Protein changes in human DLD-1 colorectal cancer cells 48 h after miR-497-5p mimic transfection

DLD-1 colorectal cancer cells were transfected with a synthetic mimic of miR-497-5p and compared with cells given a control mimic, cel-miR-39-3p, a nematode microRNA with no human targets. Total protein was analysed 48 h later. miR-497-5p shares its seed sequence with miR-195-5p and other miR-15 family members. DLD-1 is microsatellite-unstable and carries mutant p53.

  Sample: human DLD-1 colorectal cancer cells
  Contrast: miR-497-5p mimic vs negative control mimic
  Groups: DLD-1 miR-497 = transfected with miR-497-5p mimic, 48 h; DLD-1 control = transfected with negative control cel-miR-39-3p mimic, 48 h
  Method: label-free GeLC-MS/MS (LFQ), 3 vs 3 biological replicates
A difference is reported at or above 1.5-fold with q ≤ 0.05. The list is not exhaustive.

Of 2583 proteins tested, 10 were higher and 20 lower in “DLD-1 miR-497” than in “DLD-1 control”.

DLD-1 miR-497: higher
{"Gene": "PYGL", "Protein": "Glycogen phosphorylase, liver form", "Factor": "2.9x", "q": 0.01}
{"Gene": "TAX1BP1", "Protein": "Tax1-binding protein 1", "Factor": "1.7x", "q": 0.02}
{"Gene": "MVP", "Protein": "Major vault protein", "Factor": "1.7x", "q": 0.01}
{"Gene": "GOPC", "Protein": "Golgi-associated PDZ and coiled-coil motif-containing protein", "Factor": "1.7x", "q": 0.04}
{"Gene": "CFL2", "Protein": "Cofilin-2", "Factor": "1.7x", "q": 0.01}
{"Gene": "SARG", "Protein": "Specifically androgen-regulated gene protein", "Factor": "1.6x", "q": 0.04}
{"Gene": "PNPO", "Protein": "Pyridoxine-5'-phosphate oxidase", "Factor": "1.6x", "q": 0.03}
{"Gene": "FTH1", "Protein": "Ferritin heavy chain", "Factor": "1.6x", "q": 0.01}
{"Gene": "MARCKS", "Protein": "Myristoylated alanine-rich C-kinase substrate", "Factor": "1.5x", "q": 0.007}
{"Gene": "NAXE", "Protein": "NAD(P)H-hydrate epimerase", "Factor": "1.5x", "q": 0.02}

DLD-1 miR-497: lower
{"Gene": "TPX2", "Name": "Targeting protein for Xklp2", "Factor": "2.5x", "q": 0.02}
{"Gene": "PCLAF", "Name": "PCNA-associated factor", "Factor": "2.3x", "q": 0.007}
{"Gene": "STIM1", "Name": "Stromal interaction molecule 1", "Factor": "2.2x", "q": 0.04}
{"Gene": "TK1", "Name": "Thymidine kinase, cytosolic", "Factor": "2.1x", "q": 0.02}
{"Gene": "SLC12A2", "Name": "Solute carrier family 12 member 2", "Factor": "1.9x", "q": 0.003}
{"Gene": "RRM2", "Name": "Ribonucleoside-diphosphate reductase subunit M2", "Factor": "1.9x", "q": 0.001}
{"Gene": "SRPRA", "Name": "Signal recognition particle receptor subunit alpha", "Factor": "1.8x", "q": 0.007}
{"Gene": "HELLS", "Name": "Lymphoid-specific helicase", "Factor": "1.7x", "q": 0.007}
{"Gene": "MAZ", "Name": "Myc-associated zinc finger protein", "Factor": "1.7x", "q": 0.03}
{"Gene": "NAPG", "Name": "Gamma-soluble NSF attachment protein", "Factor": "1.7x", "q": 0.01}
{"Gene": "SLC7A5/SLC7A7", "Name": "Large neutral amino acids transporter small subunit 1", "Factor": "1.6x", "q": 0.008}
{"Gene": "KIF21A", "Name": "Kinesin-like protein KIF21A", "Factor": "1.6x", "q": 0.04}
{"Gene": "NCAPD2/FKBP4", "Name": "Condensin complex subunit 1", "Factor": "1.6x", "q": 0.01}
{"Gene": "UBE2S", "Name": "Ubiquitin-conjugating enzyme E2 S", "Factor": "1.6x", "q": 0.04}
{"Gene": "GDF15", "Name": "Growth/differentiation factor 15", "Factor": "1.6x", "q": 0.008}
{"Gene": "NUP50", "Name": "Nuclear pore complex protein Nup50", "Factor": "1.6x", "q": 0.01}
{"Gene": "TPM3", "Name": "Tropomyosin alpha-3 chain", "Factor": "1.5x", "q": 0.007}
{"Gene": "PBK", "Name": "Lymphokine-activated killer T-cell-originated protein kinase", "Factor": "1.5x", "q": 0.01}
{"Gene": "H1-2", "Name": "Histone H1.2", "Factor": "1.5x", "q": 0.01}
{"Gene": "WBP11", "Name": "WW domain-binding protein 11", "Factor": "1.5x", "q": 0.02}

Proteins of nucleotide synthesis and cell division fall with the mimic, including TPX2, PCLAF, thymidine kinase 1, RRM2, UBE2S and the condensin subunit NCAPD2. Liver-type glycogen phosphorylase (PYGL) shows the largest rise.